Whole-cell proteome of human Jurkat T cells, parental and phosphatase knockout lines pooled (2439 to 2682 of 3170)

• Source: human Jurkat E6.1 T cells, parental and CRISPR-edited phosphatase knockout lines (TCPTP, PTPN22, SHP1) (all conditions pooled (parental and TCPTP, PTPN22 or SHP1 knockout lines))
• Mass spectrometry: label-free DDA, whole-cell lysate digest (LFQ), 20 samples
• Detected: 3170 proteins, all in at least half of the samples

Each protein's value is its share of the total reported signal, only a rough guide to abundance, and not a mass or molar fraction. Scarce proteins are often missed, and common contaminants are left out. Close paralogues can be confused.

Rank	Gene	Accession	Protein name	Share (ppm)
2439	TRRAP	Q9Y4A5	Transformation/transcription domain-associated protein	43
2440	CNOT3	O75175	CCR4-NOT transcription complex subunit 3	43
2441	SLC29A1	Q99808	Equilibrative nucleoside transporter 1	43
2442	PTP4A2/PTP4A1	Q12974	Protein tyrosine phosphatase type IVA 2	43
2443	PRKCQ	Q04759	Protein kinase C theta type	43
2444	TPM1	P09493	Tropomyosin alpha-1 chain	43
2445	EED	O75530	Polycomb protein EED	43
2446	CSTF3	Q12996	Cleavage stimulation factor subunit 3	43
2447	RAB2B	Q8WUD1	Ras-related protein Rab-2B	43
2448	NLE1	Q9NVX2	Notchless protein homolog 1	43
2449	HDAC4	P56524	Histone deacetylase 4	43
2450	CDK9	P50750	Cyclin-dependent kinase 9	43
2451	TRIR	Q9BQ61	Telomerase RNA component interacting RNase	43
2452	EIF1AD	Q8N9N8	Probable RNA-binding protein EIF1AD	43
2453	STRN3	Q13033	Striatin-3	43
2454	RNF2	Q99496	E3 ubiquitin-protein ligase RING2	43
2455	NTHL1	P78549	Endonuclease III-like protein 1	43
2456	SEL1L	Q9UBV2	Protein sel-1 homolog 1	43
2457	AGGF1	Q8N302	Angiogenic factor with G patch and FHA domains 1	43
2458	MSTO1	Q9BUK6	Protein misato homolog 1	42
2459	LPP	Q93052	Lipoma-preferred partner	42
2460	SCRN1	Q12765	Secernin-1	42
2461	FNBP4	Q8N3X1	Formin-binding protein 4	42
2462	PPP2R5E	Q16537	Serine/threonine-protein phosphatase 2A 56 kDa regulatory subunit epsilon isoform	42
2463	EFL1	Q7Z2Z2	Elongation factor-like GTPase 1	42
2464	FOCAD	Q5VW36	Focadhesin	42
2465	ZMYM4	Q5VZL5	Zinc finger MYM-type protein 4	42
2466	ARFIP1	P53367	Arfaptin-1	42
2467	PUS1	Q9Y606	Pseudouridylate synthase 1 homolog	42
2468	NOL10	Q9BSC4	Nucleolar protein 10	42
2469	DUS3L	Q96G46	tRNA-dihydrouridine(47) synthase [NAD(P)(+)]-like	42
2470	PUM1	Q14671	Pumilio homolog 1	42
2471	CEBPZ	Q03701	CCAAT/enhancer-binding protein zeta	42
2472	OPA1	O60313	Dynamin-like GTPase OPA1, mitochondrial	42
2473	SMYD5	Q6GMV2	Protein-lysine N-trimethyltransferase SMYD5	42
2474	GALE	Q14376	UDP-glucose 4-epimerase	42
2475	SPG21	Q9NZD8	Maspardin	42
2476	TTC5	Q8N0Z6	Tetratricopeptide repeat protein 5	42
2477	MRPL9	Q9BYD2	Large ribosomal subunit protein bL9m	42
2478	GIT1	Q9Y2X7	ARF GTPase-activating protein GIT1	42
2479	MRPL19	P49406	Large ribosomal subunit protein bL19m	42
2480	NFS1	Q9Y697	Cysteine desulfurase	42
2481	DNAJC13	O75165	DnaJ homolog subfamily C member 13	42
2482	CFAP298	P57076	Cilia- and flagella-associated protein 298	41
2483	NDUFB8	O95169	NADH dehydrogenase [ubiquinone] 1 beta subcomplex subunit 8, mitochondrial	41
2484	CHMP7	Q8WUX9	Charged multivesicular body protein 7	41
2485	POR	P16435	NADPH--cytochrome P450 reductase	41
2486	PECAM1	P16284	Platelet endothelial cell adhesion molecule	41
2487	NLN	Q9BYT8	Neurolysin, mitochondrial	41
2488	TAOK3	Q9H2K8	Serine/threonine-protein kinase TAO3	41
2489	CWF19L1	Q69YN2	CWF19-like protein 1	41
2490	PDCD11	Q14690	Protein RRP5 homolog	41
2491	COLGALT1	Q8NBJ5	Procollagen galactosyltransferase 1	41
2492	NUDCD3	Q8IVD9	NudC domain-containing protein 3	41
2493	EXOSC1	Q9Y3B2	Exosome complex component CSL4	41
2494	CCDC12	Q8WUD4	Coiled-coil domain-containing protein 12	41
2495	LRPAP1	P30533	Alpha-2-macroglobulin receptor-associated protein	41
2496	STK38L	Q9Y2H1	Serine/threonine-protein kinase 38-like	41
2497	AARS2	Q5JTZ9	Alanine--tRNA ligase, mitochondrial	41
2498	GNPAT	O15228	Dihydroxyacetone phosphate acyltransferase	41
2499	SBDS	Q9Y3A5	Ribosome maturation protein SBDS	41
2500	LDAH	Q9H6V9	Lipid droplet-associated hydrolase	41
2501	SMN1	Q16637	Survival motor neuron protein	41
2502	EIPR1	Q53HC9	EARP and GARP complex-interacting protein 1	40
2503	ADNP	Q9H2P0	Activity-dependent neuroprotector homeobox protein	40
2504	NSA2	O95478	Ribosome biogenesis protein NSA2 homolog	40
2505	IRGQ	Q8WZA9	Immunity-related GTPase family Q protein	40
2506	STXBP2	Q15833	Syntaxin-binding protein 2	40
2507	RGPD3/RGPD4	A6NKT7	RanBP2-like and GRIP domain-containing protein 3	40
2508	BRAT1	Q6PJG6	Integrator complex assembly factor BRAT1	40
2509	SELENOF	O60613	Selenoprotein F	40
2510	RBBP5	Q15291	Retinoblastoma-binding protein 5	40
2511	NCK1	P16333	SH2/SH3 adapter protein NCK1	40
2512	NDUFA9	Q16795	NADH dehydrogenase [ubiquinone] 1 alpha subcomplex subunit 9, mitochondrial	40
2513	HELLS	Q9NRZ9	Lymphoid-specific helicase	40
2514	UTP4	Q969X6	U3 small nucleolar RNA-associated protein 4 homolog	40
2515	CALCOCO2	Q13137	Calcium-binding and coiled-coil domain-containing protein 2	40
2516	BPTF	Q12830	Nucleosome-remodeling factor subunit BPTF	40
2517	DDX54	Q8TDD1	ATP-dependent RNA helicase DDX54	40
2518	RPS6KA3	P51812	Ribosomal protein S6 kinase alpha-3	40
2519	ALKBH5	Q6P6C2	RNA demethylase ALKBH5	40
2520	CUL3	Q13618	Cullin-3	40
2521	VPS37B	Q9H9H4	Vacuolar protein sorting-associated protein 37B	40
2522	RPRD2	Q5VT52	Regulation of nuclear pre-mRNA domain-containing protein 2	40
2523	FTO	Q9C0B1	Alpha-ketoglutarate-dependent dioxygenase FTO	40
2524	FYTTD1	Q96QD9	UAP56-interacting factor	40
2525	POLB	P06746	DNA polymerase beta	40
2526	COMMD9	Q9P000	COMM domain-containing protein 9	40
2527	ZFR	Q96KR1	Zinc finger RNA-binding protein	40
2528	RBBP6	Q7Z6E9	E3 ubiquitin-protein ligase RBBP6	40
2529	FAHD1	Q6P587	Oxaloacetate tautomerase FAHD1, mitochondrial	40
2530	CCZ1B/CCZ1	P86790	Vacuolar fusion protein CCZ1 homolog B	40
2531	AGO2	Q9UKV8	Protein argonaute-2	40
2532	ZC3H18	Q86VM9	Zinc finger CCCH domain-containing protein 18	40
2533	FBXO22	Q8NEZ5	F-box only protein 22	39
2534	WBP2	Q969T9	WW domain-binding protein 2	39
2535	QRICH1	Q2TAL8	Transcriptional regulator QRICH1	39
2536	ASNS	P08243	Asparagine synthetase [glutamine-hydrolyzing]	39
2537	PPP1R10	Q96QC0	Serine/threonine-protein phosphatase 1 regulatory subunit 10	39
2538	PCYT1A	P49585	Choline-phosphate cytidylyltransferase A	39
2539	ELP2	Q6IA86	Elongator complex protein 2	39
2540	ARHGEF7	Q14155	Rho guanine nucleotide exchange factor 7	39
2541	AURKB	Q96GD4	Aurora kinase B	39
2542	RBPJ	Q06330	Recombining binding protein suppressor of hairless	39
2543	CD1B	P29016	T-cell surface glycoprotein CD1b	39
2544	XRCC4	Q13426	DNA repair protein XRCC4	39
2545	DCAF13	Q9NV06	DDB1- and CUL4-associated factor 13	39
2546	PTDSS1	P48651	Phosphatidylserine synthase 1	39
2547	RABGAP1	Q9Y3P9	Rab GTPase-activating protein 1	39
2548	EBP	Q15125	3-beta-hydroxysteroid-Delta(8),Delta(7)-isomerase	39
2549	TKFC	Q3LXA3	Triokinase/FMN cyclase	39
2550	HLTF	Q14527	Helicase-like transcription factor	39
2551	CWC22	Q9HCG8	Pre-mRNA-splicing factor CWC22 homolog	39
2552	SUZ12	Q15022	Polycomb protein SUZ12	38
2553	DPF2	Q92785	Zinc finger protein ubi-d4	38
2554	CCDC97	Q96F63	Coiled-coil domain-containing protein 97	38
2555	ITK	Q08881	Tyrosine-protein kinase ITK/TSK	38
2556	MICAL1	Q8TDZ2	[F-actin]-monooxygenase MICAL1	38
2557	OGFOD1	Q8N543	Prolyl 3-hydroxylase OGFOD1	38
2558	CC2D1A	Q6P1N0	Coiled-coil and C2 domain-containing protein 1A	38
2559	GINS1	Q14691	DNA replication complex GINS protein PSF1	38
2560	NRBP1	Q9UHY1	Nuclear receptor-binding protein	38
2561	EIF2D	P41214	Eukaryotic translation initiation factor 2D	38
2562	ZCCHC8	Q6NZY4	Zinc finger CCHC domain-containing protein 8	38
2563	AHNAK	Q09666	Neuroblast differentiation-associated protein AHNAK	38
2564	GOLPH3	Q9H4A6	Golgi phosphoprotein 3	38
2565	MOCS2	O96007	Molybdopterin synthase catalytic subunit	38
2566	BMS1	Q14692	Ribosome biogenesis protein BMS1 homolog	38
2567	TM9SF4	Q92544	Transmembrane 9 superfamily member 4	38
2568	IRF2BP1	Q8IU81	Interferon regulatory factor 2-binding protein 1	38
2569	MEPCE	Q7L2J0	7SK snRNA methylphosphate capping enzyme	38
2570	SLC25A17	O43808	Peroxisomal membrane protein PMP34	38
2571	MAP2K3	P46734	Dual specificity mitogen-activated protein kinase kinase 3	38
2572	AKT2	P31751	RAC-beta serine/threonine-protein kinase	38
2573	LMF2	Q9BU23	Lipase maturation factor 2	38
2574	PTRH2	Q9Y3E5	Peptidyl-tRNA hydrolase 2, mitochondrial	38
2575	TP53BP1	Q12888	TP53-binding protein 1	38
2576	CDK12/CDK13	Q9NYV4	Cyclin-dependent kinase 12	38
2577	ORMDL1/ORMDL2	Q9P0S3	ORM1-like protein 1	38
2578	PPHLN1	Q8NEY8	Periphilin-1	38
2579	MAVS	Q7Z434	Mitochondrial antiviral-signaling protein	38
2580	COA6	Q5JTJ3	Cytochrome c oxidase assembly factor 6 homolog	37
2581	NDUFAF3	Q9BU61	NADH dehydrogenase [ubiquinone] 1 alpha subcomplex assembly factor 3	37
2582	HDAC3	O15379	Histone deacetylase 3	37
2583	USP9X/USP9Y	Q93008	Ubiquitin carboxyl-terminal hydrolase 9X	37
2584	LDB1/LDB2	Q86U70	LIM domain-binding protein 1	37
2585	NCSTN	Q92542	Nicastrin	37
2586	DBT	P11182	Lipoamide acyltransferase component of branched-chain alpha-keto acid dehydrogenase complex, mitochondrial	37
2587	RMND5A	Q9H871	E3 ubiquitin-protein transferase RMND5A	37
2588	NQO2	P16083	Ribosyldihydronicotinamide dehydrogenase [quinone]	37
2589	ATP6V1D	Q9Y5K8	V-type proton ATPase subunit D	37
2590	SPTLC2	O15270	Serine palmitoyltransferase 2	37
2591	DHX36	Q9H2U1	ATP-dependent DNA/RNA helicase DHX36	37
2592	ATP2A3	Q93084	Sarcoplasmic/endoplasmic reticulum calcium ATPase 3	37
2593	PMF1	Q6P1K2	Polyamine-modulated factor 1	37
2594	ATP13A1	Q9HD20	Endoplasmic reticulum transmembrane helix translocase	37
2595	GPATCH4	Q5T3I0	G patch domain-containing protein 4	37
2596	SELENOH	Q8IZQ5	Selenoprotein H	37
2597	EIF2B3	Q9NR50	Translation initiation factor eIF2B subunit gamma	37
2598	TTC33	Q6PID6	Tetratricopeptide repeat protein 33	37
2599	IPO11	Q9UI26	Importin-11	37
2600	GRIPAP1	Q4V328	GRIP1-associated protein 1	37
2601	TNPO2	O14787	Transportin-2	37
2602	RWDD4	Q6NW29	RWD domain-containing protein 4	37
2603	POU2F1/POU2F3	P14859	POU domain, class 2, transcription factor 1	37
2604	AAAS	Q9NRG9	Aladin	37
2605	TOR1A	O14656	Torsin-1A	37
2606	SCD	O00767	Stearoyl-CoA desaturase	37
2607	CASP7	P55210	Caspase-7	37
2608	FN3KRP	Q9HA64	Ketosamine-3-kinase	37
2609	GPD1L	Q8N335	Glycerol-3-phosphate dehydrogenase 1-like protein	36
2610	EMC3	Q9P0I2	ER membrane protein complex subunit 3	36
2611	TRIP12	Q14669	E3 ubiquitin-protein ligase TRIP12	36
2612	BOD1L1	Q8NFC6	Biorientation of chromosomes in cell division protein 1-like 1	36
2613	UPF2	Q9HAU5	Regulator of nonsense transcripts 2	36
2614	POLD3	Q15054	DNA polymerase delta subunit 3	36
2615	TFIP11	Q9UBB9	Tuftelin-interacting protein 11	36
2616	MTPAP	Q9NVV4	Poly(A) RNA polymerase, mitochondrial	36
2617	UBAC2	Q8NBM4	Ubiquitin-associated domain-containing protein 2	36
2618	STXBP1	P61764	Syntaxin-binding protein 1	36
2619	PIK3R4	Q99570	Phosphoinositide 3-kinase regulatory subunit 4	36
2620	LARP4	Q71RC2	La-related protein 4	36
2621	BPNT2	Q9NX62	Golgi-resident adenosine 3',5'-bisphosphate 3'-phosphatase	36
2622	RBM5	P52756	RNA-binding protein 5	36
2623	ITCH	Q96J02	E3 ubiquitin-protein ligase Itchy homolog	36
2624	ADPGK	Q9BRR6	ADP-dependent glucokinase	36
2625	PEX3	P56589	Peroxisomal biogenesis factor 3	36
2626	MDN1	Q9NU22	Midasin	36
2627	PAPOLA	P51003	Poly(A) polymerase alpha	36
2628	ANKRD17	O75179	Ankyrin repeat domain-containing protein 17	36
2629	ERI3	O43414	ERI1 exoribonuclease 3	36
2630	SIT1	Q9Y3P8	Signaling threshold-regulating transmembrane adapter 1	36
2631	MRPL48	Q96GC5	Large ribosomal subunit protein mL48	36
2632	RBM34	P42696	RNA-binding protein 34	36
2633	PARG	Q86W56	Poly(ADP-ribose) glycohydrolase	35
2634	CCDC25	Q86WR0	Coiled-coil domain-containing protein 25	35
2635	ZNF512	Q96ME7	Zinc finger protein 512	35
2636	GTPBP1	O00178	GTP-binding protein 1	35
2637	GABPB1	Q06547	GA-binding protein subunit beta-1	35
2638	UGDH	O60701	UDP-glucose 6-dehydrogenase	35
2639	GNA13	Q14344	Guanine nucleotide-binding protein subunit alpha-13	35
2640	NAA25	Q14CX7	N-alpha-acetyltransferase 25, NatB auxiliary subunit	35
2641	AFG2B	Q9BVQ7	ATPase family gene 2 protein homolog B	35
2642	CMAS	Q8NFW8	N-acylneuraminate cytidylyltransferase	35
2643	ETFDH	Q16134	Electron transfer flavoprotein-ubiquinone oxidoreductase, mitochondrial	35
2644	PHF3	Q92576	PHD finger protein 3	35
2645	GRK3	P35626	G protein-coupled receptor kinase 3	35
2646	ASAH1	A0A1B0GTP7	Acid ceramidase	35
2647	GNL2	Q13823	Nucleolar GTP-binding protein 2	35
2648	ARFGEF1	Q9Y6D6	Brefeldin A-inhibited guanine nucleotide-exchange protein 1	35
2649	ACADSB	P45954	Short/branched chain specific acyl-CoA dehydrogenase, mitochondrial	35
2650	SIGMAR1	Q99720	Sigma non-opioid intracellular receptor 1	35
2651	MSMO1	Q15800	Methylsterol monooxygenase 1	35
2652	CHEK1	O14757	Serine/threonine-protein kinase Chk1	35
2653	SNX17	Q15036	Sorting nexin-17	35
2654	CD7	P09564	T-cell antigen CD7	35
2655	MIS18A	Q9NYP9	Protein Mis18-alpha	35
2656	GOPC	Q9HD26	Golgi-associated PDZ and coiled-coil motif-containing protein	34
2657	NFATC2IP	Q8NCF5	NFATC2-interacting protein	34
2658	SRA1	Q9HD15	Steroid receptor RNA activator 1	34
2659	PMM2/PMM1	O15305	Phosphomannomutase 2	34
2660	OGT	O15294	UDP-N-acetylglucosamine--peptide N-acetylglucosaminyltransferase 110 kDa subunit	34
2661	UBA3	Q8TBC4	NEDD8-activating enzyme E1 catalytic subunit	34
2662	MKRN2	Q9H000	E3 ubiquitin-protein ligase makorin-2	34
2663	MRRF	Q96E11	Ribosome-recycling factor, mitochondrial	34
2664	MRPL41	Q8IXM3	Large ribosomal subunit protein mL41	34
2665	CA8	P35219	Carbonic anhydrase-related protein	34
2666	BRD2	P25440	Bromodomain-containing protein 2	34
2667	APOO	Q9BUR5	MICOS complex subunit MIC26	34
2668	GTF3C4	Q9UKN8	General transcription factor 3C polypeptide 4	34
2669	GPHN	Q9NQX3	Gephyrin	34
2670	DHX37	Q8IY37	Probable ATP-dependent RNA helicase DHX37	34
2671	RPRD1A	Q96P16	Regulation of nuclear pre-mRNA domain-containing protein 1A	34
2672	CTDSPL2	Q05D32	CTD small phosphatase-like protein 2	34
2673	INTS11	Q5TA45	Integrator complex subunit 11	34
2674	LYSMD2	Q8IV50	LysM and putative peptidoglycan-binding domain-containing protein 2	34
2675	NHLRC2	Q8NBF2	NHL repeat-containing protein 2	34
2676	SLC25A12	O75746	Electrogenic aspartate/glutamate antiporter SLC25A12, mitochondrial	33
2677	SGPL1	O95470	Sphingosine-1-phosphate lyase 1	33
2678	RP2	O75695	Protein XRP2	33
2679	PURB	Q96QR8	Transcriptional regulator protein Pur-beta	33
2680	PPFIA1	Q13136	Liprin-alpha-1	33
2681	SYAP1	Q96A49	Synapse-associated protein 1	33
2682	OARD1	Q9Y530	ADP-ribose glycohydrolase OARD1	33